Rattus norvegicus Psmb1 (Proteasome subunit beta type-1)

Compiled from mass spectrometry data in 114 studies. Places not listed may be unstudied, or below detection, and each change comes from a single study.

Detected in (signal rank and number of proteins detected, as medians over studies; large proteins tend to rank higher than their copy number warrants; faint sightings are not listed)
- thymus	no. 110 of 3800 (1 study)
- primitive heart tube	no. 280 of 7100 (1 study)
- heart primordium	no. 280 of 7200 (1 study)
- spermatids	no. 220 of 4200 (1 study)
- spermatocytes	no. 270 of 4300 (1 study)
- testis	no. 260 of 3000 (4 studies, 230 to 290)
- cultured neuronal cells	no. 420 of 6300 (1 study)
- ovary	no. 270 of 2400 (1 study)
- PC12 cells	no. 350 of 3600 (3 studies, 250 to 410)
- lung	no. 430 of 5100 (3 studies, 250 to 480)
- INS-1E cells	no. 480 of 6300 (2 studies, 450 to 520)
- Sertoli cells	no. 430 of 4400 (1 study)
- NR8383 cells	no. 420 of 3700 (2 studies, 360 to 470)
- cortical neurons	no. 420 of 3300 (2 studies, 190 to 650)
- spleen	no. 410 of 2600 (1 study)
- spinal cord	no. 600 of 5500 (4 studies, 490 to 1300)
- cardiomyocytes	no. 480 of 3500 (4 studies, 420 to 950)
- cerebral cortex	no. 510 of 3900 (1 study)
- astrocytes	no. 380 of 2200 (2 studies, 380 to 390)
- C6 cells	no. 280 of 1100 (2 studies, 210 to 340)
- skeletal muscle	no. 440 of 2600 (2 studies, 420 to 460)
- RCS cells	no. 520 of 3400 (1 study)
- left atrium	no. 680 of 5600 (1 study)
- right atrium	no. 690 of 5700 (1 study)
- liver	no. 540 of 3300 (13 studies, middle half 470 to 720)
- glomerulus	no. 740 of 6200 (1 study)
- bone marrow mesenchymal stromal cells	no. 840 of 7300 (1 study)
- INS-1 cells	no. 700 of 5000 (1 study)
- NR8383 macrophages	no. 360 of 1300 (1 study)
- kidney	no. 630 of 4000 (6 studies, 500 to 730)
- prostate	no. 620 of 3900 (1 study)
- cardiac fibroblasts	no. 530 of 2800 (1 study)
- kidney tubules	no. 820 of 5900 (1 study)
- left ventricle	no. 780 of 5400 (1 study)
- saliva	no. 200 of 360 (1 study)
- INS-1 832/13 cells	no. 640 of 3200 (1 study)
- cerebrospinal fluid	no. 370 of 990 (1 study)
- medial amygdala	no. 780 of 4500 (1 study)
- trigeminal ganglion	no. 840 of 4800 (1 study)
- brain	no. 700 of 3000 (8 studies, middle half 550 to 840)
- cochlea	no. 580 of 2000 (1 study)
- right ventricle	no. 730 of 3200 (2 studies, 640 to 820)
- oligodendrocyte precursor cells	no. 760 of 3400 (1 study)
- medial prefrontal cortex	no. 870 of 4500 (1 study)
- muscle	no. 510 of 1400 (1 study)
- ependymal cells	no. 460 of 1100 (1 study)
- colon	no. 600 of 1800 (1 study)
- heart ventricle	no. 660 of 2100 (1 study)
- primary hepatocytes	no. 690 of 2200 (1 study)
- cerebellum molecular layer	no. 1100 of 5100 (1 study)
- spinal dorsal horn	no. 650 of 1700 (1 study)
- atrial cardiomyocytes	no. 1000 of 4400 (1 study)
- hippocampus	no. 1000 of 4200 (10 studies, middle half 870 to 1300)
- R28 cells	no. 1000 of 4200 (1 study)
- heart left ventricle	no. 970 of 3300 (4 studies, 710 to 1500)
- liver microtissues	no. 510 of 880 (1 study)
- heart	no. 810 of 2100 (13 studies, middle half 630 to 880)
- frontal cortex	no. 1400 of 5800 (2 studies, 640 to 2200)
- neocortex	no. 1100 of 3300 (1 study)
- skin	no. 520 of 780 (1 study)
- submandibular gland	no. 1300 of 4700 (1 study)
- cardiomyocyte-neuron co-culture	no. 980 of 2500 (1 study)
- blood	no. 760 of 1400 (1 study)
- cerebellar white matter	no. 1400 of 4900 (1 study)
- nucleus accumbens	no. 1700 of 5900 (2 studies, 1600 to 1700)
- bronchoalveolar lavage fluid	no. 760 of 1100 (1 study)
- neurointermediate lobe of pituitary	no. 2100 of 7400 (2 studies, 2000 to 2100)
- lateral septum	no. 1500 of 3800 (1 study)
- visual cortex	no. 1300 of 1900 (1 study)

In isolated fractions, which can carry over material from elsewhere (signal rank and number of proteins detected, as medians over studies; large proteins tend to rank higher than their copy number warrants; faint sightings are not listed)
- brain, synaptic vesicles	no. 110 of 3200 (1 study)
- liver, microsomes	no. 190 of 5400 (1 study)
- INS-1E cells, cytoplasm	no. 350 of 6800 (1 study)
- cultured neuronal cells, culture medium	no. 290 of 2900 (1 study)
- neonatal ventricular myocytes, culture medium	no. 140 of 620 (1 study)
- prefrontal cortex, synaptosol	no. 200 of 850 (1 study)
- PC12 cells, culture medium	no. 380 of 1900 (1 study)
- prefrontal cortex, non-synaptic mitochondria	no. 270 of 960 (1 study)
- prefrontal cortex, cytosol	no. 310 of 1200 (2 studies)
- L6 myoblasts, membranes	no. 730 of 6200 (1 study)
- juxtamedullary renal cortex, depleted of abundant proteins	no. 420 of 1500 (1 study)
- INS-1E cells, membranes	no. 1800 of 9300 (1 study)

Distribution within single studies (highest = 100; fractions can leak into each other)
- fractions of INS-1E cells: cytoplasm 100, whole 42, membranes 10, nucleus 4

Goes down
- pork protein diet vs casein diet [liver of male Sprague-Dawley rats]: 2.1-fold (n=10)

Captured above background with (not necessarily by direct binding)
- PDE2A2-mCherry pull-down vs mCherry alone [RFP-Trap pull-downs from neonatal rat ventricular myocytes]: 3.4-fold (n=3)
- PDE3A1-mCherry pull-down vs mCherry alone [RFP-Trap pull-downs from neonatal rat ventricular myocytes]: 24-fold (n=3)

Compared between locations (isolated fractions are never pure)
- cytoplasm vs total lysate [Rattus norvegicus INS-1E cells]: 1.6-fold higher (n=3)
- membrane fraction vs total lysate [Rattus norvegicus INS-1E cells]: 5.2-fold lower (n=3)
- nucleus vs total lysate [Rattus norvegicus INS-1E cells]: 13-fold lower (n=3)
- skeletal muscle vs liver, both fresh frozen [Rattus norvegicus]: 1.7-fold lower (n=4)
- testis vs kidney [Rattus norvegicus]: 1.7-fold higher (n=4)